Endoplasmic reticulum metallopeptidase 1 (ERMP1), Bos taurus [F1MI95]

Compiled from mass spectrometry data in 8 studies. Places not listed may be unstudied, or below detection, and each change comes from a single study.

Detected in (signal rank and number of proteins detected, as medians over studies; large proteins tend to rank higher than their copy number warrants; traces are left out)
  rumen epithelium — #480 of 3000 (1 study)
  MDBK cells (Bos taurus with Caprine alphaherpesvirus 1) — #600 of 3100 (1 study)
  MDBK cells — #610 of 3100 (1 study)
  testis — #1100 of 4400 (1 study)
  kidney — #1600 of 5200 (1 study)
  granulosa cells — #1700 of 4100 (1 study)
  anterior pituitary — #2200 of 3800 (1 study)
  arcuate nucleus — #2400 of 4300 (1 study)
  myoblasts — #2600 of 4800 (1 study)